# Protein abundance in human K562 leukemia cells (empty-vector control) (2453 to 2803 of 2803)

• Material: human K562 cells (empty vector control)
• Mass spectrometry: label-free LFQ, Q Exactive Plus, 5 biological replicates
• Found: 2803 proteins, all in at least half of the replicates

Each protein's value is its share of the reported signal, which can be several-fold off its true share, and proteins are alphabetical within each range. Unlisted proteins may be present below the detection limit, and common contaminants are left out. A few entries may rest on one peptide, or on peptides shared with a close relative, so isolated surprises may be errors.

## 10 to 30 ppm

| gene | protein name |
| --- | --- |
| AAR2 | Protein AAR2 homolog |
| ABHD10 | Palmitoyl-protein thioesterase ABHD10, mitochondrial |
| ABT1 | Activator of basal transcription 1 |
| ACADS | Short-chain specific acyl-CoA dehydrogenase, mitochondrial |
| ADNP | Activity-dependent neuroprotector homeobox protein |
| ADO | 2-aminoethanethiol dioxygenase |
| AFG2B | ATPase family gene 2 protein homolog B |
| AIDA | Axin interactor, dorsalization-associated protein |
| AKAP1 | A-kinase anchor protein 1, mitochondrial |
| AKR1C3/AKR1C4 | Aldo-keto reductase family 1 member C3 |
| ALDH5A1 | Succinate-semialdehyde dehydrogenase, mitochondrial |
| AMPD2 | AMP deaminase 2 |
| ANKRD17 | Ankyrin repeat domain-containing protein 17 |
| ANKZF1 | tRNA endonuclease ANKZF1 |
| AP2A2 | AP-2 complex subunit alpha-2 |
| AP2S1 | AP-2 complex subunit sigma |
| ARAP1 | Arf-GAP with Rho-GAP domain, ANK repeat and PH domain-containing protein 1 |
| ARFIP2 | Arfaptin-2 |
| ARG1 | Arginase-1 |
| ARHGAP17 | Rho GTPase-activating protein 17 |
| ARHGAP6 | Rho GTPase-activating protein 6 |
| ARIH2 | E3 ubiquitin-protein ligase ARIH2 |
| ARL2 | ADP-ribosylation factor-like protein 2 |
| ARMCX3 | Armadillo repeat-containing X-linked protein 3 |
| ATL2 | Atlastin-2 |
| ATP13A1 | Endoplasmic reticulum transmembrane helix translocase |
| ATP6V1D | V-type proton ATPase subunit D |
| AUP1 | Lipid droplet-regulating VLDL assembly factor AUP1 |
| BAIAP2 | BAR/IMD domain-containing adapter protein 2 |
| BCL7C | B-cell CLL/lymphoma 7 protein family member C |
| BMP2K | BMP-2-inducible protein kinase |
| BRCC3 | Lys-63-specific deubiquitinase BRCC36 |
| C8orf33 | UPF0488 protein C8orf33 |
| CAMK2G | Calcium/calmodulin-dependent protein kinase type II subunit gamma |
| CAST | Calpastatin |
| CBFA2T3/RUNX1T1/CBFA2T2 | Protein CBFA2T3 |
| CBL | E3 ubiquitin-protein ligase CBL |
| CC2D1B | Coiled-coil and C2 domain-containing protein 1B |
| CCDC50 | Coiled-coil domain-containing protein 50 |
| CCDC51 | Mitochondrial potassium channel |
| CDC123 | Translation initiation factor eIF2 assembly protein |
| CDC16 | Cell division cycle protein 16 homolog |
| CDC27 | Cell division cycle protein 27 homolog |
| CDCA5 | Sororin |
| CERT1 | Ceramide transfer protein |
| CETN2/CETN1 | Centrin-2 |
| CGGBP1 | CGG triplet repeat-binding protein 1 |
| CHD1 | Chromodomain-helicase-DNA-binding protein 1 |
| CHEK1 | Serine/threonine-protein kinase Chk1 |
| CHML | Rab proteins geranylgeranyltransferase component A 2 |
| CHMP1B | Charged multivesicular body protein 1b |
| CHP1 | Calcineurin B homologous protein 1 |
| CIAO1 | Probable cytosolic iron-sulfur protein assembly protein CIAO1 |
| CLCC1 | Chloride channel CLIC-like protein 1 |
| CLIP1 | CAP-Gly domain-containing linker protein 1 |
| CLPTM1L | Lipid scramblase CLPTM1L |
| CMTR1 | Cap-specific mRNA (nucleoside-2'-O-)-methyltransferase 1 |
| COMMD9 | COMM domain-containing protein 9 |
| CORO1A | Coronin-1A |
| CPQ | Carboxypeptidase Q |
| CPSF1 | Cleavage and polyadenylation specificity factor subunit 1 |
| CRLF3 | Cytokine receptor-like factor 3 |
| CTDP1 | RNA polymerase II subunit A C-terminal domain phosphatase |
| CTNNA1/CTNNA2 | Catenin alpha-1 |
| CTSS | Cathepsin S |
| CYB5R1 | NADH-cytochrome b5 reductase 1 |
| CYRIA | CYFIP-related Rac1 interactor A |
| DAB2 | Disabled homolog 2 |
| DCAF13 | DDB1- and CUL4-associated factor 13 |
| DCTN4 | Dynactin subunit 4 |
| DCUN1D1 | DCN1-like protein 1 |
| DCUN1D5 | DCN1-like protein 5 |
| DEF6 | Differentially expressed in FDCP 6 homolog |
| DERA | Deoxyribose-phosphate aldolase |
| DIMT1 | Dimethyladenosine transferase |
| DIS3 | Exosome complex exonuclease RRP44 |
| DNAJC10 | DnaJ homolog subfamily C member 10 |
| DNMT1 | DNA (cytosine-5)-methyltransferase 1 |
| DOK3 | Docking protein 3 |
| DUSP3 | Dual specificity protein phosphatase 3 |
| DYNLL1 | Dynein light chain 1, cytoplasmic |
| ECSIT | Evolutionarily conserved signaling intermediate in Toll pathway, mitochondrial |
| EED | Polycomb protein EED |
| EHMT2 | Histone-lysine N-methyltransferase EHMT2 |
| ELF1 | ETS-related transcription factor Elf-1 |
| ELP2 | Elongator complex protein 2 |
| ELP3 | Elongator complex protein 3 |
| EMC3 | ER membrane protein complex subunit 3 |
| EPN1/EPN3 | Epsin-1 |
| EPS15L1 | Epidermal growth factor receptor substrate 15-like 1 |
| ETHE1 | Persulfide dioxygenase ETHE1, mitochondrial |
| EXOC4 | Exocyst complex component 4 |
| EXOC7 | Exocyst complex component 7 |
| EXOC8 | Exocyst complex component 8 |
| EXOSC1 | Exosome complex component CSL4 |
| FAM114A2 | Protein FAM114A2 |
| FAM83A | Protein FAM83A |
| FASTKD2 | FAST kinase domain-containing protein 2, mitochondrial |
| FCGR2A/FCGR2C | Low affinity immunoglobulin gamma Fc region receptor II-a |
| FLII | Protein flightless-1 homolog |
| FN3KRP | Ketosamine-3-kinase |
| FUCA2 | Plasma alpha-L-fucosidase |
| GAA | Lysosomal alpha-glucosidase |
| GAB2 | GRB2-associated-binding protein 2 |
| GADD45GIP1 | Large ribosomal subunit protein mL64 |
| GALC | Galactocerebrosidase |
| GBE1 | 1,4-alpha-glucan-branching enzyme |
| GEMIN2 | Gem-associated protein 2 |
| GEMIN4 | Gem-associated protein 4 |
| GFM2 | Ribosome-releasing factor 2, mitochondrial |
| GINS3 | DNA replication complex GINS protein PSF3 |
| GNA13 | Guanine nucleotide-binding protein subunit alpha-13 |
| GNAQ/GNA14 | Guanine nucleotide-binding protein G(q) subunit alpha |
| GNL2 | Nucleolar GTP-binding protein 2 |
| GNS | N-acetylglucosamine-6-sulfatase |
| GOLGA3 | Golgin subfamily A member 3 |
| GRK2/GRK3 | Beta-adrenergic receptor kinase 1 |
| GTF2B | Transcription initiation factor IIB |
| GTF2E1 | General transcription factor IIE subunit 1 |
| GTF3C3 | General transcription factor 3C polypeptide 3 |
| HBQ1 | Hemoglobin subunit theta-1 |
| HCCS | Holocytochrome c-type synthase |
| HEATR3 | HEAT repeat-containing protein 3 |
| IGBP1 | Immunoglobulin-binding protein 1 |
| IKBKB | Inhibitor of nuclear factor kappa-B kinase subunit beta |
| IMP4 | U3 small nucleolar ribonucleoprotein protein IMP4 |
| INTS14 | Integrator complex subunit 14 |
| INTS9 | Integrator complex subunit 9 |
| ITGA5 | Integrin alpha-5 |
| KCMF1 | E3 ubiquitin-protein ligase KCMF1 |
| KIF11 | Kinesin-like protein KIF11 |
| KLC1 | Kinesin light chain 1 |
| KLC4 | Kinesin light chain 4 |
| KNTC1 | Kinetochore-associated protein 1 |
| KPNA1 | Importin subunit alpha-5 |
| LARP4 | La-related protein 4 |
| LARS2 | Leucine--tRNA ligase, mitochondrial |
| LEMD2 | LEM domain-containing protein 2 |
| LENG8 | Leukocyte receptor cluster member 8 |
| LGALS3BP | Galectin-3-binding protein |
| LIMA1 | LIM domain and actin-binding protein 1 |
| LLPH | Protein LLP homolog |
| LNPEP | Leucyl-cystinyl aminopeptidase |
| LRCH4 | Leucine-rich repeat and calponin homology domain-containing protein 4 |
| LTV1 | Protein LTV1 homolog |
| LUC7L | Putative RNA-binding protein Luc7-like 1 |
| LYAR | Cell growth-regulating nucleolar protein |
| MACROD1 | ADP-ribose glycohydrolase MACROD1 |
| MALT1 | Mucosa-associated lymphoid tissue lymphoma translocation protein 1 |
| MAP3K4 | Mitogen-activated protein kinase kinase kinase 4 |
| MAP7D1 | MAP7 domain-containing protein 1 |
| MAPKAPK3/TSSK3 | MAP kinase-activated protein kinase 3 |
| MARS2 | Methionine--tRNA ligase, mitochondrial |
| MBD3 | Methyl-CpG-binding domain protein 3 |
| MBLAC2 | Acyl-coenzyme A thioesterase MBLAC2 |
| MCAT | Malonyl-CoA-acyl carrier protein transacylase, mitochondrial |
| ME1 | NADP-dependent malic enzyme |
| MECP2 | Methyl-CpG-binding protein 2 |
| METTL2B | tRNA N(3)-cytidine methyltransferase METTL2B |
| MGST1 | Microsomal glutathione S-transferase 1 |
| MLST8 | Target of rapamycin complex subunit LST8 |
| MORC3 | MORC family CW-type zinc finger protein 3 |
| MPI | Mannose-6-phosphate isomerase |
| MRPL17 | Large ribosomal subunit protein bL17m |
| MRPL19 | Large ribosomal subunit protein bL19m |
| MRPL22 | Large ribosomal subunit protein uL22m |
| MRPL28 | Large ribosomal subunit protein bL28m |
| MRPL58 | Large ribosomal subunit protein mL62 |
| MRPS11 | Small ribosomal subunit protein uS11m |
| MRPS21 | Small ribosomal subunit protein bS21m |
| MRPS5 | Small ribosomal subunit protein uS5m |
| MSTO1 | Protein misato homolog 1 |
| MYBBP1A | Myb-binding protein 1A |
| MYO1D/MYO1G | Unconventional myosin-Id |
| NAGA | Alpha-N-acetylgalactosaminidase |
| NBAS | NBAS subunit of NRZ tethering complex |
| NBN | Nibrin |
| NCBP3 | Nuclear cap-binding protein subunit 3 |
| NCDN | Neurochondrin |
| NDUFB7 | NADH dehydrogenase [ubiquinone] 1 beta subcomplex subunit 7 |
| NEK9 | Serine/threonine-protein kinase Nek9 |
| NHSL3 | NHS-like protein 3 |
| NMD3 | 60S ribosomal export protein NMD3 |
| NME3 | Nucleoside diphosphate kinase 3 |
| NOB1 | RNA-binding protein NOB1 |
| NOL10 | Nucleolar protein 10 |
| NR2C2AP | Nuclear receptor 2C2-associated protein |
| NT5C | 5'(3')-deoxyribonucleotidase, cytosolic type |
| NT5C2 | Cytosolic purine 5'-nucleotidase |
| NUCB1 | Nucleobindin-1 |
| NUP62 | Nuclear pore glycoprotein p62 |
| NXN | Nucleoredoxin |
| OGT | UDP-N-acetylglucosamine--peptide N-acetylglucosaminyltransferase 110 kDa subunit |
| OTULIN | Ubiquitin thioesterase otulin |
| OXNAD1 | Oxidoreductase NAD-binding domain-containing protein 1 |
| PAIP2 | Polyadenylate-binding protein-interacting protein 2 |
| PARN | Poly(A)-specific ribonuclease PARN |
| PDCL3 | Phosducin-like protein 3 |
| PDIA5 | Protein disulfide-isomerase A5 |
| PDS5A/PDS5B | Sister chromatid cohesion protein PDS5 homolog A |
| PEX19 | Peroxisomal biogenesis factor 19 |
| PHACTR4 | Phosphatase and actin regulator 4 |
| PHC2/PHC3 | Polyhomeotic-like protein 2 |
| PHF6 | PHD finger protein 6 |
| PHKB | Phosphorylase b kinase regulatory subunit beta |
| PI4KA/PI4KAP2 | Phosphatidylinositol 4-kinase alpha |
| PLCG2 | 1-phosphatidylinositol 4,5-bisphosphate phosphodiesterase gamma-2 |
| PLS1 | Plastin-1 |
| PLXNA1/PLXNA3 | Plexin-A1 |
| POGZ | Pogo transposable element with ZNF domain |
| POLR3H | DNA-directed RNA polymerase III subunit RPC8 |
| POP1 | Ribonucleases P/MRP protein subunit POP1 |
| PPIG | Peptidyl-prolyl cis-trans isomerase G |
| PPP1R10 | Serine/threonine-protein phosphatase 1 regulatory subunit 10 |
| PPP4R3A | Serine/threonine-protein phosphatase 4 regulatory subunit 3A |
| PRIM1 | DNA primase small subunit |
| PRKAA1/PRKAA2 | 5'-AMP-activated protein kinase catalytic subunit alpha-1 |
| PRKCI | Protein kinase C iota type |
| PRMT3 | Protein arginine N-methyltransferase 3 |
| PTGR2 | Prostaglandin reductase 2 |
| PTGR3 | Prostaglandin reductase 3 |
| PTK7 | Inactive tyrosine-protein kinase 7 |
| PURB | Transcriptional regulator protein Pur-beta |
| RAB13 | Ras-related protein Rab-13 |
| RABGGTA | Geranylgeranyl transferase type-2 subunit alpha |
| RAP2C | Ras-related protein Rap-2c |
| RARS2 | Probable arginine--tRNA ligase, mitochondrial |
| RASSF5 | Ras association domain-containing protein 5 |
| RBBP6 | E3 ubiquitin-protein ligase RBBP6 |
| RBM26 | RNA-binding protein 26 |
| RBM28 | RNA-binding protein 28 |
| RCC1L | RCC1-like G exchanging factor-like protein |
| RCL1 | RNA 3'-terminal phosphate cyclase-like protein |
| RIF1 | Telomere-associated protein RIF1 |
| RIPK1 | Receptor-interacting serine/threonine-protein kinase 1 |
| RNASEH2C | Ribonuclease H2 subunit C |
| RNASET2 | Ribonuclease T2 |
| ROCK1 | Rho-associated protein kinase 1 |
| RPP30 | Ribonuclease P protein subunit p30 |
| RPS6KA1 | Ribosomal protein S6 kinase alpha-1 |
| RRP12 | RRP12-like protein |
| SBNO1 | Protein strawberry notch homolog 1 |
| SCAF1 | Splicing factor, arginine/serine-rich 19 |
| SCCPDH | Saccharopine dehydrogenase-like oxidoreductase |
| SDE2 | Splicing regulator SDE2 |
| SDHC | Succinate dehydrogenase cytochrome b560 subunit, mitochondrial |
| SEC23A | Protein transport protein Sec23A |
| SEC23IP | SEC23-interacting protein |
| SHOC2 | Leucine-rich repeat protein SHOC-2 |
| SIN3A | Paired amphipathic helix protein Sin3a |
| SLC12A7/SLC12A5 | Solute carrier family 12 member 7 |
| SLC25A19 | Mitochondrial thiamine pyrophosphate carrier |
| SLC25A20 | Mitochondrial carnitine/acylcarnitine carrier protein |
| SLC35B2 | Adenosine 3'-phospho 5'-phosphosulfate transporter 1 |
| SLU7 | Pre-mRNA-splicing factor SLU7 |
| SMARCAD1 | SWI/SNF-related matrix-associated actin-dependent regulator of chromatin subfamily A containing DEAD/H box 1 |
| SMC6 | Structural maintenance of chromosomes protein 6 |
| SNF8 | Vacuolar-sorting protein SNF8 |
| SPNS1 | Protein spinster homolog 1 |
| STAP1 | Signal-transducing adaptor protein 1 |
| STOM | Stomatin |
| STX3 | Syntaxin-3 |
| STX4 | Syntaxin-4 |
| STXBP3 | Syntaxin-binding protein 3 |
| STXBP5 | Syntaxin-binding protein 5 |
| SUGP2 | SURP and G-patch domain-containing protein 2 |
| SUZ12 | Polycomb protein SUZ12 |
| SYK/ZAP70/ANKK1 | Tyrosine-protein kinase SYK |
| TARBP2 | RISC-loading complex subunit TARBP2 |
| TBC1D10B | TBC1 domain family member 10B |
| TBC1D4 | TBC1 domain family member 4 |
| TBL2 | Transducin beta-like protein 2 |
| TDP2 | Tyrosyl-DNA phosphodiesterase 2 |
| TERF2 | Telomeric repeat-binding factor 2 |
| TESC | Calcineurin B homologous protein 3 |
| TFIP11 | Tuftelin-interacting protein 11 |
| TFPI | Tissue factor pathway inhibitor |
| TGFB1 | Transforming growth factor beta-1 proprotein |
| THEM4 | Acyl-coenzyme A thioesterase THEM4 |
| THUMPD3 | tRNA (guanine(6)-N(2))-methyltransferase THUMP3 |
| TM9SF4 | Transmembrane 9 superfamily member 4 |
| TMCO1 | Calcium load-activated calcium channel |
| TMEM165 | Putative divalent cation/proton antiporter TMEM165 |
| TMX3 | Protein disulfide-isomerase TMX3 |
| TNKS1BP1 | 182 kDa tankyrase-1-binding protein |
| TOM1 | Target of Myb1 membrane trafficking protein |
| TOP2B | DNA topoisomerase 2-beta |
| TOP3B/TOP3A | DNA topoisomerase 3-beta-1 |
| TOX4/TOX3/TOX2/… | TOX high mobility group box family member 4 |
| TRAPPC8 | Trafficking protein particle complex subunit 8 |
| TRIP10 | Cdc42-interacting protein 4 |
| TRMT61A | tRNA (adenine(58)-N(1))-methyltransferase catalytic subunit TRMT61A |
| UBE2A | Ubiquitin-conjugating enzyme E2 A |
| UBE2T | Ubiquitin-conjugating enzyme E2 T |
| UBE3A | Ubiquitin-protein ligase E3A |
| UBR5 | E3 ubiquitin-protein ligase UBR5 |
| USP24 | Ubiquitin carboxyl-terminal hydrolase 24 |
| USP48 | Ubiquitin carboxyl-terminal hydrolase 48 |
| UTP25 | U3 small nucleolar RNA-associated protein 25 homolog |
| VAV1/VAV3 | Proto-oncogene vav |
| VPS11 | Vacuolar protein sorting-associated protein 11 homolog |
| VPS18 | Vacuolar protein sorting-associated protein 18 homolog |
| VPS52 | Vacuolar protein sorting-associated protein 52 homolog |
| WASH6P | WAS protein family homolog 6 |
| WASHC2C | WASH complex subunit 2C |
| WBP2 | WW domain-binding protein 2 |
| WDR26 | WD repeat-containing protein 26 |
| WDR3 | WD repeat-containing protein 3 |
| WDR46 | WD repeat-containing protein 46 |
| WNK1 | Serine/threonine-protein kinase WNK1 |
| WRNIP1 | ATPase WRNIP1 |
| XAB2 | Pre-mRNA-splicing factor SYF1 |
| YIPF3 | Protein YIPF3 |
| YTHDC1 | YTH domain-containing protein 1 |
| ZMYND8 | Zinc finger MYND-type containing 8 |
| ZNF330 | Zinc finger protein 330 |

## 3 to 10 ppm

| gene name | protein name |
| --- | --- |
| AAK1 | AP2-associated protein kinase 1 |
| AGO2 | Protein argonaute-2 |
| ALDH1L2 | Mitochondrial 10-formyltetrahydrofolate dehydrogenase |
| BAZ2A | Bromodomain adjacent to zinc finger domain protein 2A |
| CD84 | SLAM family member 5 |
| CDC45 | Cell division control protein 45 homolog |
| CHAF1A | Chromatin assembly factor 1 subunit A |
| CMSS1 | Protein CMSS1 |
| DDX49 | Probable ATP-dependent RNA helicase DDX49 |
| DDX54 | ATP-dependent RNA helicase DDX54 |
| GBF1 | Golgi-specific brefeldin A-resistance guanine nucleotide exchange factor 1 |
| GMNN | Geminin |
| HIF1AN | Hypoxia-inducible factor 1-alpha inhibitor |
| IRF2BPL | Probable E3 ubiquitin-protein ligase IRF2BPL |
| JUP | Junction plakoglobin |
| MRPL47 | Large ribosomal subunit protein uL29m |
| MRPS30 | Large ribosomal subunit protein mL65 |
| MRTFB | Myocardin-related transcription factor B |
| NAGLU | Alpha-N-acetylglucosaminidase |
| NUDT1 | Oxidized purine nucleoside triphosphate hydrolase |
| PBRM1 | Protein polybromo-1 |
| PLCB3 | 1-phosphatidylinositol 4,5-bisphosphate phosphodiesterase beta-3 |
| POLR3A | DNA-directed RNA polymerase III subunit RPC1 |
| PRR3 | Proline-rich protein 3 |
| REEP5 | Receptor expression-enhancing protein 5 |
| RIOK2 | Serine/threonine-protein kinase RIO2 |
| RRP7A/RRP7BP | Ribosomal RNA-processing protein 7 homolog A |
| SAMD1 | Sterile alpha motif domain-containing protein 1 |
| SUGP1 | SURP and G-patch domain-containing protein 1 |
| TCF12 | Transcription factor 12 |
| TMLHE | Trimethyllysine dioxygenase, mitochondrial |
| TOR1B | Torsin-1B |
| TP53RK | EKC/KEOPS complex subunit TP53RK |
| UPF2 | Regulator of nonsense transcripts 2 |
| USP8 | Ubiquitin carboxyl-terminal hydrolase 8 |